KRT8 Keratin, type II cytoskeletal 8, Bos taurus

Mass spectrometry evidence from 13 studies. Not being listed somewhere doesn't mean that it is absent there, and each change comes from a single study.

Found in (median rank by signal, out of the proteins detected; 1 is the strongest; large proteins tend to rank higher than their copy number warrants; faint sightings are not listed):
• endometrial epithelial cells — #2 of 1700 (1 study)
• blastocyst — #6 of 2000 (1 study)
• MDBK cells — #13 of 3100 (1 study)
• MDBK cells (Bos taurus with Caprine alphaherpesvirus 1) — #13 of 3100 (1 study)
• submandibular gland — #16 of 3100 (1 study)
• anterior pituitary — #39 of 3800 (1 study)
• cumulus cells — #74 of 2100 (1 study)
• corpus luteum — #75 of 1700 (1 study)
• milk somatic cells — #190 of 1500 (1 study)
• embryo — #320 of 1700 (1 study)
• rumen wall — #390 of 560 (1 study)

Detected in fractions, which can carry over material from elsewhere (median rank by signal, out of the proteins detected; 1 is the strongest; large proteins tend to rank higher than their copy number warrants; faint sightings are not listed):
• oviduct, decellularized extracellular matrix — #11 of 2500 (1 study)
• endometrium, decellularized extracellular matrix — #40 of 1900 (1 study)
• liver, membranes — #36 of 1000 (1 study)
• uterine fluid, extracellular vesicles — #300 of 2100 (1 study)

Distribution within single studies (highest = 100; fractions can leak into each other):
• blastocyst 100, 8-12 cell embryo 1
• oviduct decellularized extracellular matrix 100, endometrium decellularized extracellular matrix 13, ovarian cortex decellularized extracellular matrix 1, ovarian medulla decellularized extracellular matrix 1

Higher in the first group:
• blastocyst vs 8-12 cell stage, in pools of 4 in vivo-developed embryos from Holstein donor cows: 39-fold (n=4)

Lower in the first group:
• estrous cycle day >18 vs day 13-17 (regression), in corpus luteum of German Fleckvieh dairy cows: 4.3-fold (n=8)

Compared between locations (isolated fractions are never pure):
• endometrium vs oviduct, in Bos taurus decellularized extracellular matrix: 7.9-fold lower (n=10)